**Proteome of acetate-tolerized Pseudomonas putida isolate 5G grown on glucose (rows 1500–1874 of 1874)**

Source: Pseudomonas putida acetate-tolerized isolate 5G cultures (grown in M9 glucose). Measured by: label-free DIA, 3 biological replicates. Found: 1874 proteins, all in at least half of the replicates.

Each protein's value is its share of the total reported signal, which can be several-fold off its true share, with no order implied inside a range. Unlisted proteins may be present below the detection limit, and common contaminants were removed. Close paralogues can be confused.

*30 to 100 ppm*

| gene name | accession | description |
| --- | --- | --- |
| acoC | Q88QE1 | Acetoin dehydrogenase, dihydrolipoamide acetyltransferase component |
| aer-1 | Q88KN3 | Aerotaxis receptor Aer-1 |
| aspC | Q88GK0 | Aspartate aminotransferase |
| cheW | Q88EX0 | Purine-binding chemotaxis protein CheW |
| cheY | Q88EW2 | Chemotaxis protein CheY |
| csuC | Q88KC9 | Type 1 pili usher pathway chaperone CsuC |
| cysQ | Q88R73 | 3'(2'),5'-bisphosphate nucleotidase |
| czrR-1 | Q88RV0 | DNA-binding response regulator CzrR |
| dadA2 | Q88CB1 | D-amino acid dehydrogenase 2 |
| folK-2 | Q88DX0 | 2-amino-4-hydroxy-6-hydroxymethyldihydropteridine pyrophosphokinase |
| hslR | Q88R83 | Heat shock protein 15 |
| hutH | Q88CZ7 | Histidine ammonia-lyase |
| ispD | Q88MF7 | 2-C-methyl-D-erythritol 4-phosphate cytidylyltransferase |
| lolB | Q88PX4 | Outer-membrane lipoprotein LolB |
| lolE | Q88KY3 | Lipoprotein releasing system, permease protein |
| mdh | Q88Q44 | Probable malate dehydrogenase |
| murB | Q88LM5 | UDP-N-acetylenolpyruvoylglucosamine reductase |
| nuoL | Q88FG7 | NADH dehydrogenase I, L subunit |
| PP_0166 | Q88RG4 | HlyD family secretion protein |
| PP_0181 | Q88RE9 | TIGR02647 family protein |
| PP_0226 | Q88RA7 | Cysteine ABC transporter, permease protein, putative |
| PP_0294 | Q88R40 | Glycine betaine/L-proline ABC transporter, ATP-binding subunit |
| PP_0318 | Q88R16 | DUF904 domain-containing protein |
| PP_0357 | Q88QX7 | ACT domain protein |
| PP_0416 | Q88QS2 | Phosphoglycolate phosphatase |
| PP_0425 | Q88QR3 | OsmC family protein |
| PP_0576 | Q88QB8 | Lipoprotein, putative |
| PP_0735 | Q88PW3 | Molybdopterin biosynthesis MoeB protein, putative |
| PP_0749 | Q88PU9 | Uncharacterized protein |
| PP_1013 | Q88P40 | Histidine kinase |
| PP_1453 | Q88MW5 | MutT/nudix family protein |
| PP_1492 | Q88MS6 | Sensor histidine kinase/response regulator |
| PP_1507 | Q88MR3 | tRNA threonylcarbamoyladenosine biosynthesis protein TsaB |
| PP_1523 | Q88MP7 | Uncharacterized protein |
| PP_2140 | Q88KZ8 | PasA protein |
| PP_2161 | Q88KX8 | Chromosome partitioning protein ParA |
| PP_2258 | Q88KN2 | Sensory box protein |
| PP_2323 | Q88KG7 | Conserved domain protein |
| PP_2422 | Q88K69 | Alkyl hydroperoxide reductase AhpD |
| PP_2533 | Q88JW4 | D-isomer specific 2-hydroxyacid dehydrogenase family protein |
| PP_2680 | Q88JG9 | Aldehyde dehydrogenase family protein |
| PP_2968 | Q88IN1 | Nickel/cobalt efflux system |
| PP_3071 | Q88IC8 | Acetoacetyl-CoA synthetase, putative |
| PP_3441 | Q88HB9 | Uncharacterized protein |
| PP_4030 | Q88FQ7 | Enoyl-CoA hydratase/isomerase family protein |
| PP_4293 | Q88F07 | Nucleoside-specific outer membrane channel protein Tsx |
| PP_4585 | Q88E81 | RNA methyltransferase, TrmH family |
| PP_4657 | Q88E11 | Metallopeptidase, zinc binding |
| PP_4870 | Q88DF5 | Azurin |
| PP_5263 | Q88CB8 | GGDEF domain protein |
| PP_5330 | Q88C53 | Major facilitator family transporter |
| PP_5332 | Q88C51 | Putative glucose-6-phosphate 1-epimerase |
| rlmH | Q88DL7 | Ribosomal RNA large subunit methyltransferase H |
| sbcB | Q88N51 | Exodeoxyribonuclease I |
| sbcD | Q88LB0 | Exonuclease SbcD |
| ssuD | Q88R95 | Alkanesulfonate monooxygenase |
| trkA | Q88RR4 | Potassium uptake protein TrkA |
| trpF | Q88LE0 | N-(5'-phosphoribosyl)anthranilate isomerase |
| wbpY | Q88LX6 | Glycosyl transferase WbpY |
| xseA | Q88P26 | Exodeoxyribonuclease 7 large subunit |

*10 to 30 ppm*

| symbol | protein id | protein name |
| --- | --- | --- |
| argE | Q88CJ5 | Acetylornithine deacetylase |
| aroF-2 | Q88IB9 | Phospho-2-dehydro-3-deoxyheptonate aldolase |
| arsC-1 | Q88MC8 | Arsenate reductase |
| benA | Q88I40 | Benzoate dioxygenase, alpha subunit |
| benD | Q88I37 | Cis-diol dehydrogenase |
| bolA | Q88M18 | BolA protein |
| cheA | Q88EW4 | Histidine kinase |
| cheR2 | Q88ER1 | Chemotaxis protein methyltransferase Cher2 |
| cmoB | Q88MX8 | tRNA U34 carboxymethyltransferase |
| coq7 | Q88QR1 | 3-demethoxyubiquinol 3-hydroxylase |
| creA | Q88Q06 | CreA protein |
| cysZ | Q88PR3 | Sulfate transporter CysZ |
| dppA | Q88PG8 | Dipeptide ABC transporter, periplasmic dipeptide-binding protein |
| dsbG | Q88F62 | Thiol:disulfide interchange protein DsbG |
| dsrE | Q88FT9 | DsrE protein |
| dusB | Q88DK5 | tRNA-dihydrouridine synthase B |
| eutC | Q88QF2 | Ethanolamine ammonia-lyase small subunit |
| fadAx | Q88KS4 | 3-ketoacyl-CoA thiolase |
| fadB2x | Q88KS5 | 3-hydroxyacyl-CoA dehydrogenase FadB2x |
| fadDx | Q88KS6 | Acyl-CoA ligase |
| fadH | Q88LC7 | 2,4-dienoyl-CoA reductase FadH |
| fdhE | Q88QJ9 | Protein FdhE homolog |
| folA | Q88CP8 | Dihydrofolate reductase |
| fruA | Q88PQ3 | Phosphotransferase system, fructose-specific IIBC component |
| ftsI | Q88N82 | Penicillin-binding protein 3 |
| gacS | Q88MC3 | Histidine kinase |
| gad | Q88F18 | Guanine aminohydrolase |
| gcdH | Q88RH2 | Glutaryl-CoA dehydrogenase |
| glgA | Q88FN9 | Glycogen synthase |
| glpE | Q88QT9 | Thiosulfate sulfurtransferase GlpE |
| glyA1 | Q88R12 | Serine hydroxymethyltransferase 1 |
| hemA | Q88PW6 | Glutamyl-tRNA reductase |
| hutU | Q88CZ6 | Urocanate hydratase |
| ihfB | P0A128 | Integration host factor subunit beta |
| ispE | Q88PX5 | 4-diphosphocytidyl-2-C-methyl-D-erythritol kinase |
| kdtA | Q88D99 | 3-deoxy-D-manno-octulosonic-acid transferase |
| kup | Q88NK7 | Probable potassium transport system protein Kup |
| lrp | Q88CB0 | Leucine-responsive regulatory protein |
| maf-1 | Q88PB4 | dTTP/UTP pyrophosphatase |
| mgtE | Q88EJ1 | Magnesium transporter MgtE |
| moaC | Q88NC0 | Cyclic pyranopterin monophosphate synthase |
| msrP | Q88DZ2 | Protein-methionine-sulfoxide reductase catalytic subunit MsrP |
| mutM | Q88CQ5 | Formamidopyrimidine-DNA glycosylase |
| nhaA2 | Q88FW9 | Na(+)/H(+) antiporter NhaA 2 |
| nhaP2 | Q88CW4 | K(+)/H(+) antiporter NhaP2 |
| nicR | Q88FY0 | HTH-type transcriptional repressor NicR |
| nnrD | Q88DC8 | ADP-dependent (S)-NAD(P)H-hydrate dehydratase |
| ntrB | Q88CY2 | Histidine kinase |
| nuoM | Q88FG6 | NADH dehydrogenase I, M subunit |
| pabB | Q88KG1 | Para-aminobenzoate synthase, component I |
| pcm | Q88MF0 | Protein-L-isoaspartate O-methyltransferase |
| pdxA | Q88QT5 | 4-hydroxythreonine-4-phosphate dehydrogenase |
| pgi1 | Q88LW9 | Glucose-6-phosphate isomerase 1 |
| phaN | Q88HR7 | Phenylacetic acid degradation transcriptional repressor |
| phoB | Q88C63 | DNA-binding response regulator PhoB |
| phoQ | Q88NM0 | Histidine kinase |
| pilJ | Q88D39 | Type IV pili methyl-accepting chemotaxis transducer PilJ |
| plsB | Q88MQ0 | Glycerol-3-phosphate acyltransferase |
| plsX | Q88LL8 | Phosphate acyltransferase |
| pncB | Q88DF7 | Nicotinate phosphoribosyltransferase |
| PP_0030 | Q88RU9 | Histidine kinase |
| PP_0046 | Q88RT3 | Porin, putative |
| PP_0063 | Q88RR6 | Lipid A biosynthesis lauroyl acyltransferase, putative |
| PP_0180 | Q88RF0 | Cytochrome c family protein |
| PP_0251 | Q88R82 | Phosphatidic acid phosphatase type 2/haloperoxidase domain-containing protein |
| PP_0263 | Q88R71 | Sigma-54 dependent response regulator |
| PP_0264 | Q88R70 | Histidine kinase |
| PP_0299 | Q88R35 | Uncharacterized protein |
| PP_0335 | Q88QZ9 | Glutathione S-transferase family protein |
| PP_0346 | Q88QY8 | Heptose kinase WapQ, putative |
| PP_0375 | Q88QV9 | Prolyl oligopeptidase family protein |
| PP_0408 | Q88QT0 | Hydrolase or acyltransferase |
| PP_0430 | Q88QQ8 | Uncharacterized protein |
| PP_0484 | Q88QK6 | Major facilitator family transporter |
| PP_0491 | Q88QK0 | Formate dehydrogenase, cytochrome b556 subunit |
| PP_0536 | Q88QF8 | Hemerythrin-like domain-containing protein |
| PP_0550 | Q88QE4 | NAD(P)-binding domain-containing protein |
| PP_0614 | Q88Q81 | N-carbamoyl-beta-alanine amidohydrolase, putative |
| PP_0624 | Q88Q72 | Laccase domain protein |
| PP_0672 | Q88Q26 | Sensory box protein |
| PP_0694 | Q88Q04 | Chromosome partitioning protein |
| PP_0696 | Q88Q02 | Energy transducer TonB |
| PP_0807 | Q88PP1 | Sigma-54 dependent transcriptional regulator |
| PP_0914 | Q88PD6 | GGDEF domain protein |
| PP_1062 | Q88NZ1 | MutT/nudix family protein |
| PP_1077 | Q88NX6 | Cys-tRNA(Pro)/Cys-tRNA(Cys) deacylase |
| PP_1125 | Q88NS9 | Helicase, putative |
| PP_1135 | Q88NS0 | Uncharacterized protein |
| PP_1146 | Q88NQ9 | Lipoprotein |
| PP_1201 | Q88NK6 | Bacterial virulence domain-containing protein |
| PP_1209 | Q88NJ8 | Cold-shock domain family protein |
| PP_1310 | Q88NA2 | Serine aminopeptidase S33 domain-containing protein |
| PP_1349 | Q88N66 | Corrinoid adenosyltransferase |
| PP_1400 | Q88N16 | Dicarboxylate MFS transporter |
| PP_1459 | Q88MV9 | CBS domain protein |
| PP_1497 | Q88MS2 | Transcriptional regulator, TetR family |
| PP_1526 | Q88MP4 | Beta-(1-3)-glucosyl transferase, putative |
| PP_1549 | Q88MM2 | Transcriptional regulator, Cro/CI family |
| PP_1617 | Q88MF4 | Esterase, putative |
| PP_1628 | Q88ME5 | CinA domain protein |
| PP_1631 | Q88ME2 | AMP nucleosidase |
| PP_1633 | Q88ME0 | Quorum-sensing-regulated virulence factor |
| PP_1642 | Q88MD1 | DNA-3-methyladenine glycosylase I |
| PP_1648 | Q88MC5 | Uncharacterized protein |
| PP_1660 | Q88MB4 | Sorbitol dehydrogenase |
| PP_1721 | Q88M53 | Hydrolase, haloacid dehalogenase-like family |
| PP_1743 | Q88M32 | Sodium:solute symporter family protein |
| PP_1759 | Q88M16 | DSBA-like thioredoxin domain-containing protein |
| PP_1761 | Q88M14 | Sensory box protein/GGDEF family protein |
| PP_1806 | Q88LX1 | Arabinose 5-phosphate isomerase |
| PP_1843 | Q88LT4 | Magnesium/cobalt transporter, MIT family |
| PP_1899 | Q88LN0 | ExbD/TolR family protein |
| PP_1959 | Q88LH3 | Uncharacterized protein |
| PP_1999 | Q88LD6 | Bacteriocin production protein |
| PP_2003 | Q88LD2 | Lipoprotein |
| PP_2013 | Q88LC2 | Calcineurin-like phosphoesterase domain-containing protein |
| PP_2015 | Q88LC0 | DUF1315 family protein |
| PP_2016 | Q88LB9 | DUF2797 domain-containing protein |
| PP_2019 | Q88LB6 | Membrane protein, putative |
| PP_2032 | Q88LA3 | ATPase, putative |
| PP_2053 | Q88L82 | DUF3144 domain-containing protein |
| PP_2083 | Q88L52 | Lipase, putative |
| PP_2126 | Q88L11 | DNA-binding response regulator, LuxR family |
| PP_2296 | Q88KJ4 | MarR family transcriptional regulator |
| PP_2305 | Q88KI5 | PNPLA domain-containing protein |
| PP_2317 | Q88KH3 | ABC transporter, ATP-binding protein, putative |
| PP_2351 | Q88KD9 | Acetyl-CoA synthetase, putative |
| PP_2354 | Q88KD6 | Sensory box histidine kinase/response regulator |
| PP_2387 | Q88KA3 | SGNH/GDSL hydrolase family protein |
| PP_2389 | Q88KA1 | YqcI/YcgG family protein |
| PP_2424 | Q88K67 | RNA 2',3'-cyclic phosphodiesterase |
| PP_2460 | Q88K32 | Inosine-uridine preferring nucleoside hydrolase |
| PP_2462 | Q88K30 | Lipoprotein |
| PP_2484 | Q88K09 | Transcriptional regulator, ArsR family |
| PP_2488 | Q88K05 | Succinic-semialdehyde dehydrogenase, putative |
| PP_2505 | Q88JY8 | GAF domain/GGDEF domain protein |
| PP_2583 | Q88JR6 | Acetyltransferase, GNAT family |
| PP_2628 | Q88JM1 | ABC transporter, ATP-binding protein |
| PP_2656 | Q88JJ3 | Phosphate-binding protein PstS |
| PP_2700 | Q88JE9 | AhpC/TSA family protein |
| PP_2806 | Q88J43 | Transcriptional regulator, TetR family |
| PP_2853 | Q88IZ6 | Transporter |
| PP_2893 | Q88IV6 | Translocation and assembly module TamB C-terminal domain-containing protein |
| PP_2908 | Q88IU1 | Transcriptional regulator, putative |
| PP_2944 | Q88IQ5 | Histidine kinase |
| PP_2950 | Q88IP9 | Nuclear transport factor 2 family protein |
| PP_3087 | Q88IB2 | Excinuclease ABC, A subunit, putative |
| PP_3192 | Q88I10 | YheO domain-containing protein |
| PP_3290 | Q88HR3 | Universal stress protein family |
| PP_3364 | Q88HJ2 | Response regulator |
| PP_3404 | Q88HF5 | AB hydrolase-1 domain-containing protein |
| PP_3509 | Q88H56 | Glyoxalase family protein |
| PP_3528 | Q88H37 | ABC transporter, periplasmic substrate-binding protein, putative |
| PP_3569 | Q88GZ6 | Quinate dehydrogenase (Pyrroloquinoline-quinone), putative |
| PP_3585 | Q88GY1 | RND transporter, membrane fusion protein |
| PP_3591 | Q88GX6 | Malate dehydrogenase, putative |
| PP_3622 | Q88GU5 | Isoquinoline 1-oxidoreductase, beta subunit, putative |
| PP_3758 | Q88GG6 | Response regulator/sensor histidine kinase |
| PP_3782 | Q88GE2 | Carrier domain-containing protein |
| PP_3797 | Q88GC7 | Peptidase |
| PP_3798 | Q88GC6 | Thiamine pyrophosphate-binding protein |
| PP_3800 | Q88GC4 | Periplasmic protein |
| PP_3801 | Q88GC3 | Cation ABC transporter, periplasmic cation-binding protein, putative |
| PP_3808 | Q88GB6 | Antibiotic synthesis protein MbtH |
| PP_3822 | Q88GA3 | Cytochrome c family protein |
| PP_3931 | Q88FZ5 | Transporter, sodium/sulfate symporter family |
| PP_3954 | Q88FX3 | Periplasmic binding protein, putative |
| PP_4002 | Q88FT0 | ATPase, AAA family |
| PP_4059 | Q88FN0 | Trehalose synthase, putative |
| PP_4114 | Q88FI2 | ATP-binding protein |
| PP_4146 | Q88FF1 | Peptide ABC transporter, periplamic peptide-binding protein |
| PP_4148 | Q88FE9 | Peptide ABC transporter, permease protein |
| PP_4173 | Q88FC5 | Histidine kinase |
| PP_4200 | Q88F98 | Solute-binding protein family 3/N-terminal domain-containing protein |
| PP_4212 | Q88F86 | Pyoverdine biosynthesis related protein |
| PP_4214 | Q88F84 | Aminotransferase, class V |
| PP_4218 | Q88F80 | Lipase/esterase family protein |
| PP_4306 | Q88EZ4 | S-adenosylmethionine-dependent methyltransferase domain-containing protein |
| PP_4319 | Q88EY2 | Lipoprotein |
| PP_4345 | Q88EV7 | Transcriptional regulator, GntR family |
| PP_4399 | Q88EQ4 | Glutamine synthetase, putative |
| PP_4495 | Q88EG8 | Aromatic amino acid transporter |
| PP_4503 | Q88EG2 | DNA-binding response regulator |
| PP_4542 | Q88EC4 | ABC transporter, ATP-binding protein/permease protein, putative |
| PP_4574 | Q88E92 | VWA domain-containing protein |
| PP_4579 | Q88E87 | Transcriptional regulator, LysR family |
| PP_4582 | Q88E84 | Uncharacterized protein |
| PP_4593 | Q88E73 | DUF465 domain-containing protein |
| PP_4622 | Q88E46 | Transcriptional regulator, IclR family |
| PP_4652 | Q88E16 | Membrane protein, putative |
| PP_4668 | Q88E00 | Transcriptional regulator, LysR family |
| PP_4689 | Q88DX9 | Heme/hemin ABC transporter, periplasmic heme/hemin-binding protein |
| PP_4785 | Q88DN9 | Sel1 repeat family protein |
| PP_4799 | Q88DM6 | Muramoyltetrapeptide carboxypeptidase, putative |
| PP_4804 | Q88DM1 | Lipoprotein, rare lipoprotein A family |
| PP_4824 | Q88DK1 | Sensor histidine kinase/response regulator |
| PP_4863 | Q88DG2 | Branched-chain amino acid ABC transporter, ATP-binding protein |
| PP_4906 | Q88DC1 | HDOD domain-containing protein |
| PP_4921 | Q88DA6 | Transporter, NCS1 nucleoside transporter family |
| PP_4940 | Q88D87 | Glycosyltransferase |
| PP_4942 | Q88D85 | GNAT family N-acetyltransferase |
| PP_4943 | Q88D84 | Glycosyl transferase, putative |
| PP_4949 | Q88D78 | TldD/PmbA family protein |
| PP_4966 | Q88D61 | Transcriptional regulator, ArsR family |
| PP_4971 | Q88D56 | Membrane-bound lytic murein transglycosylase A |
| PP_5057 | Q88CX3 | Peptidase, M23/M37 family |
| PP_5094 | Q88CT6 | Pyridoxal phosphate homeostasis protein |
| PP_5126 | Q88CQ4 | HDOD domain-containing protein |
| PP_5147 | Q88CN3 | Hydrolase, haloacid dehalogenase-like family |
| PP_5156 | Q88CM4 | DUF4399 domain-containing protein |
| PP_5174 | Q88CK6 | Efflux membrane fusion protein, RND family |
| PP_5175 | Q88CK5 | HlyD family secretion protein |
| PP_5202 | Q88CH9 | Cell division protein ZapA |
| PP_5229 | Q88CF2 | DUF484 family protein |
| PP_5305 | Q88C78 | Epimerase/dehydratase-related protein |
| PP_5324 | Q88C59 | Response regulator |
| PP_5340 | Q88C43 | Acetylpolyamine aminohydrolase |
| PP_5350 | Q88C33 | Transcriptional regulator, RpiR family |
| PP_5382 | Q88C01 | Exported protein |
| PP_5389 | Q88BZ4 | Isoprenylcysteine carboxyl methyltransferase |
| PP_5391 | Q88BZ2 | Uncharacterized protein |
| pstB2 | Q88C57 | Phosphate import ATP-binding protein PstB 2 |
| pvdQ | Q88IU8 | Acyl-homoserine lactone acylase PvdQ |
| recB | Q88DZ5 | RecBCD enzyme subunit RecB |
| recD | Q88DZ6 | RecBCD enzyme subunit RecD |
| recR | Q88F32 | Recombination protein RecR |
| rep | Q88CB7 | ATP-dependent DNA helicase Rep |
| rimK | Q88R85 | Probable alpha-L-glutamate ligase |
| rlmD | Q88MB9 | 23S rRNA (uracil(1939)-C(5))-methyltransferase RlmD |
| rnz | Q88FQ4 | Ribonuclease Z |
| ruvA | Q88NJ1 | Holliday junction branch migration complex subunit RuvA |
| slyD | Q88PS2 | Peptidyl-prolyl cis-trans isomerase |
| ssuE | Q88R97 | FMN reductase (NADPH) |
| tonB | Q88C75 | Ferric siderophore transport system, periplasmic binding protein TonB |
| trmD | Q88MV4 | tRNA (guanine-N(1)-)-methyltransferase |
| uppS | Q88MH6 | Ditrans,polycis-undecaprenyl-diphosphate synthase ((2E,6E)-farnesyl-diphosphate specific) |
| uvrC | Q88FJ7 | UvrABC system protein C |
| wbpZ | Q88LX5 | Glycosyl transferase WbpZ |
| ydiU | Q88CW2 | Protein nucleotidyltransferase YdiU |

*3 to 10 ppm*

| gene | protein id | name |
| --- | --- | --- |
| aat | Q88FS7 | Leucyl/phenylalanyl-tRNA--protein transferase |
| cycA | Q88DI5 | D-serine/D-alanine/glycine transporter |
| dctD | Q88N15 | C4-dicarboxylate transport transcriptional regulatory protein |
| dnaQ | Q88FF6 | DNA polymerase III, epsilon subunit |
| dsbE | Q88EY1 | Thiol:disulfide interchange protein DsbE |
| envZ | Q88R86 | Histidine kinase |
| htrB | Q88M40 | Lipid A biosynthesis lauroyltransferase |
| hyi | Q88F02 | Hydroxypyruvate isomerase |
| kdpD | Q88FD9 | Histidine kinase |
| lgt | Q88CN8 | Phosphatidylglycerol--prolipoprotein diacylglyceryl transferase |
| mexT | Q88J23 | Transcriptional regulator MexT |
| moeA | Q88L14 | Molybdopterin biosynthesis MoeA protein |
| nrdR | Q88QI0 | Transcriptional repressor NrdR |
| oprG | Q88QI8 | Outer membrane protein OprG |
| PP_0085 | Q88RP4 | DUF883 domain-containing protein |
| PP_0119 | Q88RL0 | Transcriptional regulator, Fur family |
| PP_0144 | Q88RI5 | Metalloprotease, insulinase family |
| PP_0167 | Q88RG3 | Toxin secretion ATP-binding protein |
| PP_0280 | Q88R54 | Amino acid ABC transporter, permease protein |
| PP_0319 | Q88R15 | Cell division protein ZapA |
| PP_0426 | Q88QR2 | Membrane protein, putative |
| PP_0594 | Q88QA0 | Transcriptional regulator, TetR family |
| PP_0790 | Q88PQ8 | Inner membrane protein AmpE |
| PP_0883 | Q88PG7 | Porin, putative |
| PP_0887 | Q88PG3 | Histidine kinase |
| PP_0983 | Q88P70 | LPS export ABC transporter permease LptG |
| PP_1198 | Q88NK9 | Transcriptional regulator, Cro/CI family |
| PP_1274 | Q88ND8 | Oxidoreductase, short-chain dehydrogenase/reductase family |
| PP_1359 | Q88N57 | Membrane protein FxsA |
| PP_1487 | Q88MT1 | Tellurite resistance TerB family protein |
| PP_1517 | Q88MQ3 | RND efflux transporter |
| PP_1778 | Q88LZ8 | Transport permease protein |
| PP_1942 | Q88LJ0 | Transcriptional regulator, LysR family |
| PP_2002 | Q88LD3 | Oxidoreductase, short chain dehydrogenase/reductase family |
| PP_2005 | Q88LD0 | CN hydrolase domain-containing protein |
| PP_2447 | Q88K45 | Peptidase C39 family protein |
| PP_2475 | Q88K18 | Transcriptional regulator, TetR family |
| PP_2491 | Q88K02 | ThiJ/PfpI family protein |
| PP_2507 | Q88JY6 | Oxidoreductase, short-chain dehydrogenase/reductase family |
| PP_2552 | Q88JU5 | DOPA decarboxylase |
| PP_2989 | Q88IL0 | Oxidoreductase, short chain dehydrogenase/reductase family |
| PP_3484 | Q88H77 | Response regulator |
| PP_3599 | Q88GW8 | 5-dehydro-4-deoxyglucarate dehydratase |
| PP_4151 | Q88FE6 | Excisionase domain protein |
| PP_4261 | Q88F38 | Cation-transporting P-type ATPase |
| PP_4362 | Q88EU1 | HPt domain-containing protein |
| PP_4396 | Q88EQ7 | Flagellar biosynthesis protein FlgN |
| PP_4460 | Q88EK2 | Transcriptional regulator, LysR family |
| PP_4543 | Q88EC3 | N-acetyltransferase |
| PP_4576 | Q88E90 | Allophanate hydrolase subunit |
| PP_4602 | Q88E65 | Transcriptional regulator, AraC family |
| PP_4780 | Q88DP4 | Acyl-CoA dehydrogenase, putative |
| PP_4916 | Q88DB1 | Esterase |
| PP_4933 | Q88D94 | Metal ABC transporter ATPase |
| PP_4988 | Q88D40 | Type IV pili sensor histidine kinase/response regulator, PilL/ChpA fusion protein |
| PP_5002 | Q88D26 | Gamma-butyrobetaine hydroxylase-like N-terminal domain-containing protein |
| PP_5019 | Q88D10 | Ribosomal RNA small subunit methyltransferase E |
| PP_5067 | Q88CW3 | Potassium efflux system protein KefA, putative |
| rnpA | P0A167 | Ribonuclease P protein component |
| sigX | Q88L47 | RNA polymerase sigma factor SigX |
| smc | Q88F23 | Chromosome partition protein Smc |
| uhpA | Q88QS8 | DNA-binding response regulator UhpA |

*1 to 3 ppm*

| gene | accession | protein |
| --- | --- | --- |
| galE | Q88I72 | UDP-glucose-4-epimerase |
| PP_0142 | Q88RI7 | ABC transporter, permease protein, putative |
| PP_0145 | Q88RI4 | Na+/Pi cotransporter family protein |
| PP_0386 | Q88QU8 | Sensory box protein |
| PP_0772 | Q88PS6 | Metallo-beta-lactamase family protein |
| PP_0908 | Q88PE2 | DUF1513 domain-containing protein |
| PP_1058 | Q88NZ5 | peptidoglycan glycosyltransferase |
| PP_1879 | Q88LQ0 | Uncharacterized protein |
| PP_2277 | Q88KL3 | Uncharacterized protein |
| PP_3637 | Q88GT1 | Sulfonate ABC transporter, ATP-binding protein, putative |
| PP_3823 | Q88GA2 | Cytochrome c-type protein |
| PP_4115 | Q88FI1 | Uncharacterized protein |
| PP_4753 | Q88DS0 | N-methylproline demethylase, putative |
| PP_4886 | Q88DE1 | Hcp1 family type VI secretion system effector |